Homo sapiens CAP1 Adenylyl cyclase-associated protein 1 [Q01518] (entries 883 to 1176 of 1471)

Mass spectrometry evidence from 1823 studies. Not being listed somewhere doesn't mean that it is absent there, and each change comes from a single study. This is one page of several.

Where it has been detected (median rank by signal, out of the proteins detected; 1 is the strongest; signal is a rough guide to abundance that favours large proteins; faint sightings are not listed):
• T-ALL cells; #700 of 2100 (1 study)
• vitreous humor; #360 of 560 (1 study)
• endometrial organoids; #500 of 1100 (1 study)
• skeletal muscle; #780 of 2600 (12 studies, middle half 690 to 1100)
• sweat; #470 of 920 (2 studies, 460 to 480)
• skin dermal-epidermal junction; #470 of 920 (1 study)
• 1411H cells; #720 of 2100 (1 study)
• urine; #730 of 2100 (4 studies, 230 to 1200)
• Purkinje cells; #940 of 3400 (1 study)
• D283 Med cells; #1600 of 9600 (1 study)
• HEK293T cells (Homo sapiens with Human immunodeficiency virus 2); #460 of 810 (1 study)
• inner limiting membrane; #420 of 670 (1 study)
• embryo; #580 of 1200 (1 study)
• interventricular septum; #1300 of 5400 (1 study)
• skeletal muscle organoids; #550 of 920 (1 study)
• heart; #990 of 2800 (5 studies, 820 to 1400)
• imBMEP-A cells; #1100 of 3500 (1 study)
• lung airway cells; #740 of 1500 (1 study)
• intracellular in epithelial cells (Pseudomonas aeruginosa with Homo sapiens); #1200 of 4200 (1 study)
• HEK293T cells (Homo sapiens with Human immunodeficiency virus 1); #580 of 890 (1 study)
• prostate tumor orthograft (Homo sapiens with Mus musculus); #1100 of 3000 (1 study)
• soleus muscle; #1400 of 4700 (2 studies, 620 to 2200)
• skeletal muscle fibers; #910 of 2000 (4 studies, 710 to 1300)
• ventricular zone; #1100 of 2600 (1 study)
• OV231 cells; #2000 of 7200 (1 study)
• cortical plate; #1200 of 2600 (1 study)
• PEO1 cells; #1900 of 6300 (1 study)
• aqueous humor; #930 of 1500 (2 studies, 580 to 1300)
• bone marrow leukemic blasts; #1200 of 2200 (1 study)
• OKF6/TERT1 cells; #1900 of 4100 (1 study)

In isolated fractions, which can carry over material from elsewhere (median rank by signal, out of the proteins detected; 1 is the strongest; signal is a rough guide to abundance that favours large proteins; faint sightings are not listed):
• 3D bone model, culture medium; #6 of 2300 (1 study)
• THP-1 macrophages, lipid droplets; #11 of 1600 (1 study)
• THP-1 cells, culture medium; #23 of 2000 (1 study)
• fibroblasts, cytosol (Homo sapiens with Murine respirovirus); #42 of 5900 (1 study)
• THP-1 macrophages, culture medium; #19 of 1200 (3 studies, 2 to 28)
• fibroblasts, cytosol; #46 of 6100 (1 study)
• cancer-associated myofibroblasts, culture medium; #22 of 1000 (1 study)
• Huh7 cells, cytoplasm; #55 of 5700 (1 study)
• neutrophils, cytosol; #24 of 980 (2 studies, 20 to 29)
• platelets, secretome; #39 of 1900 (1 study)
• endothelial cell-pericyte junctions, cell-cell junctions; #24 of 630 (1 study)
• foreskin fibroblasts, cytoplasm; #74 of 5900 (1 study)
• U937 cells, culture medium; #51 of 2100 (1 study)
• HUVEC, culture medium; #65 of 3100 (1 study)
• NCI-H2081 cells, culture medium; #45 of 1400 (1 study)
• OE21 cells, culture medium; #43 of 1200 (1 study)
• blood serum, peptide fraction; #15 of 140 (1 study)
• neutrophils, neutrophil extracellular traps; #27 of 400 (2 studies, 7 to 47)
• MHCCLM3 cells, extracellular vesicles; #53 of 1500 (1 study)
• MEG-01 cells, secretome; #68 of 2300 (1 study)
• MOLM-14 cells, extracellular vesicles; #76 of 2800 (1 study)
• brain microvascular endothelial cells, culture medium; #60 of 1700 (1 study)
• Huh7 cells, culture medium; #56 of 1400 (1 study)
• spinal cord, synaptoneurosomes; #110 of 5500 (1 study)
• LN-308 cells, culture medium; #49 of 1100 (1 study)
• leukocyte- and platelet-rich fibrin, culture medium; #47 of 900 (1 study)
• MDA-MB-231 cells, cytosol; #100 of 4200 (1 study)
• circulating angiogenic cells, culture medium; #54 of 1100 (1 study)
• iPSC-derived motor neurons, synaptosomes; #95 of 3300 (1 study)
• K562 cells, NP-40-soluble fraction; #120 of 5400 (1 study)
• HBEC34-KT cells, culture medium; #63 of 1400 (1 study)
• 16HBE14o- cells, extracellular vesicles; #58 of 1200 (1 study)
• MDA-MB-231 cells, exosomes; #40 of 530 (1 study)
• iPSC-derived astrocytes, extracellular vesicles (Homo sapiens with JC polyomavirus); #100 of 3600 (1 study)
• H1703 cells, culture medium; #60 of 1100 (1 study)
• iPSC-derived astrocytes, extracellular vesicles; #110 of 3600 (1 study)
• HCC4018 cells, culture medium; #74 of 1500 (1 study)
• appendix, lysosome-enriched fraction; #91 of 2100 (1 study)
• KM12L4a cells, culture medium; #100 of 2700 (1 study)
• CD4+ T cells, extracellular vesicles; #65 of 1000 (1 study)
• endothelial cells, soluble fraction; #48 of 530 (1 study)
• HEK293T cells, gel filtration complex fractions; #85 of 1500 (1 study)
• MHCC97L cells, extracellular vesicles; #83 of 1500 (1 study)
• wound fluid, peptide fraction (<30 kDa filtrate); #65 of 840 (1 study)
• N/TERT keratinocytes, cell surface; #120 of 2800 (1 study)
• MIA PaCa-2 cells, culture medium; #110 of 2500 (3 studies, 61 to 200)
• metastatic melanoma tissue, extracellular vesicles; #180 of 6000 (1 study)
• platelets, extracellular vesicles; #56 of 570 (2 studies, 35 to 77)
• lung cancer cell lines, culture medium; #150 of 4100 (1 study)
• vascular smooth muscle cells, extracellular vesicles; #150 of 3900 (1 study)
• MDA-MB-231 cells, sheddome supernatant; #110 of 2100 (1 study)
• pancreatic ductal adenocarcinoma cells, secretome; #130 of 3100 (1 study)
• MRC-5 cells, membranes; #71 of 870 (1 study)
• bronchoalveolar lavage fluid, depleted of abundant proteins; #100 of 1700 (1 study)
• regulatory T cells, extracellular vesicles; #71 of 840 (1 study)
• nasal epithelial cells, mucus; #150 of 4000 (1 study)
• pancreatic cancer cell lines, cell surface; #150 of 3600 (1 study)
• trophectoderm stem cells, extracellular vesicles; #120 of 2300 (1 study)
• IMR-90 cells, soluble fraction; #220 of 7100 (1 study)
• seminal plasma, extracellular vesicles; #120 of 2200 (1 study)
• T cells, extracellular vesicles; #62 of 560 (1 study)
• gastric mucus, mucus; #82 of 970 (1 study)
• DiFi cells, supermeres; #87 of 1100 (2 studies, 73 to 100)
• activated naive B cells, cytoplasm; #63 of 560 (1 study)
• BEAS-2B cells, cytoplasm; #170 of 3800 (1 study)
• H2228 cells, culture medium; #99 of 1300 (1 study)
• BJ fibroblasts, protein aggregates; #110 of 1500 (1 study)
• K562 cells, lysosomal insoluble fraction; #160 of 3600 (1 study)
• bronchial epithelial cells, mucus; #180 of 4000 (1 study)
• pancreatic cancer cell lines, culture medium; #150 of 2900 (2 studies, 140 to 160)
• saliva, extracellular vesicles; #96 of 1100 (1 study)
• MIHA cells, extracellular vesicles; #120 of 1800 (1 study)
• CD8+ T cells, extracellular vesicles; #70 of 580 (1 study)
• keratinocytes, culture medium; #120 of 1600 (1 study)
• HS-5 cells, culture medium; #130 of 1900 (1 study)
• natural killer cells, extracellular vesicles; #80 of 700 (1 study)
• MDA-MB-468 cells, culture medium; #150 of 2400 (1 study)
• WI-26 fibroblasts, culture medium; #140 of 2000 (1 study)
• pancreatic cancer stem cells, culture medium; #120 of 1400 (1 study)
• MIA PaCa-2 cells, soluble fraction; #140 of 2000 (1 study)
• MDS-L cells, nucleus; #160 of 2400 (1 study)
• hemodialysis filter membrane eluate, eluate; #100 of 1000 (1 study)
• lung microvascular endothelial cells, culture medium; #56 of 300 (1 study)
• brain, sarkosyl-insoluble fraction; #160 of 2500 (1 study)
• breast cancer bone metastatic cells, Dact1 condensates; #110 of 1100 (1 study)
• engineered vascular tissue, soluble extract; #300 of 8100 (1 study)
• pancreatic stellate cells, culture medium; #150 of 2100 (1 study)
• CD14+ monocytes, cell surface; #75 of 500 (1 study)
• iPSC-derived astrocytes, culture medium; #190 of 3100 (1 study)
• skin, cellular extract; #130 of 1500 (1 study)
• retina, RIPA buffer extract; #230 of 4600 (1 study)
• pancreatic cancer cells, culture medium; #120 of 1300 (1 study)
• MDA-MB-231 cells, culture medium; #160 of 2300 (4 studies, 33 to 550)
• aorta, heparin cation exchange peak; #150 of 1900 (1 study)
• MT-2 cells, culture medium (Homo sapiens with human T-lymphotropic virus 1); #98 of 830 (1 study)
• fibroblasts, culture medium; #68 of 400 (1 study)
• JEG-3 cells, extracellular vesicles (Homo sapiens with Zika virus); #140 of 1600 (1 study)
• RPE1 cells, DNA-protein cross-links; #160 of 2200 (1 study)
• colorectal cancer cell lines, culture medium; #230 of 4100 (1 study)
• monocyte-derived macrophages, culture medium; #110 of 930 (1 study)
• cardiac progenitor cells, extracellular vesicles; #120 of 1100 (1 study)
• PANC-1 cells, culture medium; #160 of 2000 (2 studies, 63 to 270)
• adipose-derived mesenchymal stromal cells, culture medium; #220 of 3700 (2 studies, 160 to 290)
• lung, soluble fraction; #180 of 2300 (1 study)
• cancer-associated fibroblasts, culture medium; #240 of 4100 (1 study)
• MCF10A cells, extracellular vesicles; #140 of 1300 (2 studies, 78 to 200)
• aorta, anion exchange late peak; #130 of 1200 (1 study)
• H522 cells, culture medium; #140 of 1300 (1 study)
• K562 cells, lysosomes; #240 of 3700 (1 study)
• HL-60 cells, SMA-resistant membranes; #140 of 1400 (1 study)
• A431 cells, culture medium; #130 of 1100 (1 study)
• MDA-MB-231 cells, membranes; #260 of 4300 (1 study)
• SiHa cells, cytoplasm; #180 of 2200 (1 study)
• HCT116 cells, culture medium; #200 of 2500 (1 study)
• HCT116 cells, cytoplasm; #220 of 3000 (2 studies, 200 to 240)
• RKO cells, culture medium; #190 of 2200 (1 study)
• iPSC-derived cortical neurons, insoluble fraction; #230 of 3200 (1 study)
• HEK293 cells, soluble fraction; #270 of 4300 (1 study)
• BLaER1 cells, chromatin; #290 of 4800 (1 study)
• Jurkat cells, extracellular vesicles; #230 of 3100 (2 studies, 54 to 410)
• BxPC-3 cells, culture medium; #210 of 2600 (1 study)
• HCA2 fibroblasts, cytosol; #72 of 300 (1 study)
• brain microvascular endothelial cells, extracellular vesicles; #160 of 1500 (3 studies, 55 to 230)
• virions (Human betaherpesvirus 5 with Homo sapiens); #200 of 2300 (2 studies, 160 to 240)
• blood, depleted of abundant proteins; #140 of 1100 (1 study)
• aorta, whole extract; #150 of 1200 (1 study)
• HEK293 cells, cytosol; #200 of 2200 (2 studies, 170 to 240)
• breast cancer cell lines, culture medium; #170 of 1500 (1 study)
• DiFi cells, extracellular nanoparticles; #160 of 1300 (1 study)
• white matter, extracellular vesicles; #260 of 3500 (1 study)
• HBEC3-KT cells, culture medium; #95 of 460 (1 study)
• engineered vascular tissue, ECM-enriched extract (guanidine); #400 of 7800 (1 study)
• MDA-MB-231 cells, extracellular vesicles; #190 of 1800 (7 studies, 69 to 380)
• AC16 cells, extracellular vesicles; #200 of 2000 (1 study)
• kidney organoids, cellular fraction; #290 of 4100 (1 study)
• blood plasma, extracellular vesicles; #140 of 890 (8 studies, middle half 130 to 150)
• pancreatic cancer cell lines, nucleus; #240 of 2800 (1 study)
• brain microvascular endothelial cells, extracellular vesicles (Homo sapiens with Escherichia coli); #160 of 1200 (1 study)
• NCCIT cells, membranes; #270 of 3400 (1 study)
• HIPEC cells, extracellular vesicles (Homo sapiens with Human betaherpesvirus 5); #220 of 2300 (1 study)
• amniotic epithelial cells, culture medium; #140 of 890 (1 study)
• glioblastoma cells, culture medium; #230 of 2300 (2 studies, 140 to 320)
• HEK293T cells, microsomes; #380 of 6400 (1 study)
• naive pluripotent stem cells, chromatin; #360 of 5600 (1 study)
• Expi293F cells, extracellular vesicles; #260 of 2900 (1 study)
• NBL-S cells, plasma membrane; #340 of 4800 (1 study)
• retina, lysis buffer extract; #320 of 4400 (1 study)
• HIPEC cells, extracellular vesicles; #230 of 2200 (1 study)
• bone marrow mesenchymal stem cells, culture medium; #140 of 760 (2 studies, 120 to 150)
• cerebral cortex, synaptoneurosomes; #360 of 5400 (1 study)
• HEK293F cells, cytoplasm; #380 of 5700 (1 study)
• iPSC-derived cardiac fibroblast matrix, decellularized extracellular matrix; #380 of 5700 (1 study)
• MOLM-13 cells, mitochondria; #230 of 2100 (1 study)
• keratinocytes, integrin adhesion complexes; #190 of 1500 (1 study)
• dental pulp stem cells, culture medium; #240 of 2300 (1 study)
• induced pluripotent stem cells, culture medium; #200 of 1600 (1 study)
• K562 cells, SMA-resistant membranes; #140 of 710 (1 study)
• salivary pellicle, 3-min pellicle; #110 of 470 (1 study)
• JEG-3 cells, extracellular vesicles; #210 of 1600 (1 study)
• H1650 cells, culture medium; #140 of 730 (1 study)
• H1299 cells, extracellular vesicles; #130 of 640 (1 study)
• IMR-90 cells, lysosomes; #190 of 1300 (1 study)
• H3255 cells, culture medium; #150 of 840 (1 study)
• atherosclerotic plaque, culture medium; #110 of 470 (1 study)
• myotubes, culture medium; #260 of 2500 (1 study)
• fetal cortex cerebroids, soluble ECM fraction; #280 of 2800 (1 study)
• HEK293F cells, cytosol; #290 of 2900 (1 study)
• hippocampus, RIPA buffer extract; #350 of 4200 (1 study)
• NCI-H358 cells in decellularized lung scaffold, extracellular matrix extract (Homo sapiens with Rattus norvegicus); #300 of 3000 (1 study)
• PC-3 cells, extracellular vesicles; #260 of 2300 (2 studies, 240 to 280)
• primary NK cells, extracellular vesicles; #230 of 1700 (1 study)
• prostate cancer cells, culture medium; #330 of 3600 (2 studies, 220 to 430)
• angular gyrus, Sarkosyl-soluble fraction; #350 of 4000 (1 study)
• HCC4006 cells, culture medium; #160 of 850 (1 study)
• PANC-1 cells, extracellular vesicles; #280 of 2500 (1 study)
• blood plasma, depleted of abundant proteins; #240 of 1900 (6 studies, 110 to 460)
• 1411H cells, culture medium; #180 of 990 (1 study)
• HUVEC, extracellular matrix deposit; #230 of 1700 (1 study)
• breast adipose tissue, extracellular vesicles; #270 of 2300 (1 study)
• H69AR cells, membranes; #160 of 830 (1 study)
• HCC4011 cells, culture medium; #170 of 850 (1 study)
• salivary pellicle, pellicle; #120 of 450 (1 study)
• hippocampus, lysis buffer extract; #390 of 4300 (1 study)
• blood vessel organoids, secretome; #130 of 510 (1 study)
• MDA-MB-231 cells, perchloric acid-soluble fraction; #140 of 540 (1 study)
• fibroblasts, mitochondria-enriched membranes; #330 of 3100 (1 study)
• aorta, anion exchange early peak; #210 of 1200 (1 study)
• MDA-MB-231 cells, nucleus; #420 of 4600 (1 study)
• H1975 cells, culture medium; #190 of 920 (2 studies, 160 to 210)
• mesenchymal stem cells, culture medium; #190 of 950 (1 study)
• umbilical vein endothelial cells, mitochondria (Homo sapiens with Acinetobacter baumannii); #320 of 2600 (1 study)
• placental mesenchymal stromal cells, extracellular vesicles; #190 of 880 (1 study)
• 786-O cells, extracellular vesicles; #170 of 690 (1 study)
• Caco-2 cells, culture medium; #290 of 2000 (1 study)
• fetal cortex cerebroids, cellular CHAPS-soluble fraction; #340 of 2700 (1 study)
• kidney organoids, extracellular matrix; #390 of 3500 (1 study)
• HaCaT cells, culture medium; #230 of 1200 (2 studies, 120 to 330)
• brain, total lysate; #220 of 1100 (1 study)
• MIA PaCa-2 cells, membranes; #320 of 2300 (1 study)
• dermis, salt-extractable matrix; #170 of 640 (1 study)
• carotid atherosclerotic plaque, extracellular vesicles; #210 of 980 (2 studies, 180 to 230)
• angular gyrus, sarkosyl-insoluble fraction; #580 of 7500 (1 study)
• fibroblasts, organelles (Homo sapiens with Murine respirovirus); #560 of 6700 (1 study)
• ARPE-19 cells, extracellular vesicles; #290 of 1700 (1 study)
• stem cells from human exfoliated deciduous teeth, culture medium; #320 of 2100 (1 study)
• amniotic mesenchymal stem cells, culture medium; #220 of 970 (1 study)
• colorectal cancer organoids, culture medium; #430 of 3700 (1 study)
• SW1573 cells, culture medium; #220 of 970 (1 study)
• 16HBE14o- cells, microvesicles (Homo sapiens with Mycobacteroides abscessus); #480 of 4500 (1 study)
• LAPC-4 cells, extracellular vesicles; #540 of 5600 (1 study)
• LS1034 cells, culture medium; #540 of 5700 (1 study)
• DOK cells, migrasomes; #340 of 2300 (1 study)
• apoptotic bodies, extracellular vesicles; #350 of 2200 (1 study)
• C91/PL cells, virions (Homo sapiens with Human T-lymphotropic virus 1); #330 of 2100 (1 study)
• C-33 A cells, cytoplasm; #350 of 2300 (1 study)
• HCT116 cells, membranes; #410 of 3100 (2 studies, 270 to 560)
• KG-1a cells, SMA-resistant membranes; #380 of 2700 (1 study)
• cerebral organoids, extracellular vesicles; #270 of 1300 (1 study)
• aortic valve, core matrisome extract; #200 of 740 (1 study)
• frontal cortex, high-speed pellet; #250 of 1100 (1 study)
• cerebral cortex, insoluble fraction; #270 of 1200 (1 study)
• HEK293T cells, FUS droplets; #380 of 2400 (1 study)
• NB-EBC1 cells, plasma membrane; #550 of 5000 (1 study)
• ascites, extracellular vesicles; #300 of 1500 (1 study)
• U2OS cells, mitochondria-enriched membranes; #490 of 3900 (1 study)
• urine, extracellular vesicles; #370 of 2200 (2 studies, 300 to 440)
• iPSC-derived cardiomyocytes, culture medium; #310 of 1500 (1 study)
• HepG2 cells, culture medium; #270 of 1100 (1 study)
• omentum, extracellular matrix; #220 of 730 (1 study)
• Man-13 embryonic stem cells, culture medium; #390 of 2300 (1 study)
• A549 cells, culture medium; #450 of 2900 (2 studies, 380 to 520)
• HEK293T cells, extracellular vesicles; #490 of 3400 (2 studies, 280 to 700)
• mesenchymal stromal cells, extracellular vesicles; #390 of 2200 (1 study)
• Jurkat cells, SMA-resistant membranes; #330 of 1500 (1 study)
• fibroblasts, organelles; #700 of 6700 (1 study)
• adipocytes, mitochondria; #400 of 2000 (1 study)
• umbilical vein endothelial cells, mitochondria; #480 of 2900 (1 study)
• stomach, ultrafiltrate below 10 kDa; #370 of 1700 (1 study)
• red blood cells, membranes; #300 of 1100 (1 study)
• trophectoderm stem cells, nanovesicles; #410 of 2100 (1 study)
• blood serum, depleted of abundant proteins; #320 of 1200 (1 study)
• HD-MB03 cells, nucleus; #430 of 2200 (1 study)
• brain, extracellular vesicles; #460 of 2400 (2 studies, 310 to 610)
• skin, amyloid fibril extract; #410 of 1900 (1 study)
• prefrontal cortex, large extracellular vesicles; #310 of 1100 (1 study)
• breast fibroblasts, extracellular vesicles; #330 of 1100 (1 study)
• neuroblastoma xenograft, plasma membrane; #640 of 4400 (1 study)
• 16HBE14o- cells, microvesicles; #600 of 3800 (1 study)
• cerebral cortex, microvessels; #770 of 6100 (1 study)
• substantia nigra, neuromelanin granules; #420 of 1800 (1 study)
• SH-SY5Y cells, plasma membrane; #680 of 4600 (1 study)
• bone marrow mesenchymal stromal cells, culture medium; #440 of 1900 (1 study)
• Brodmann area 39 cortex, sarkosyl-insoluble fraction; #350 of 1200 (1 study)
• middle frontal gyrus, membranes; #410 of 1700 (1 study)
• liver, RIPA-soluble fraction; #480 of 2200 (1 study)
• HCT116 cells, nucleus; #550 of 2900 (2 studies, 440 to 670)
• MCF-7 cells, extracellular vesicles; #470 of 2100 (3 studies, 140 to 500)
• cerebral cortex, sarkosyl-insoluble fraction; #440 of 1800 (1 study)
• glomerulus, cellular fraction; #500 of 2300 (1 study)
• BEAS-2B cells, nucleus; #630 of 3600 (1 study)
• retina, extracellular vesicles; #380 of 1300 (1 study)
• MM.1S cells, cell surface; #580 of 2900 (1 study)
• amniotic fluid, extracellular vesicles; #690 of 4100 (2 studies, 640 to 740)
• virions (Zaire ebolavirus with Homo sapiens); #620 of 3300 (1 study)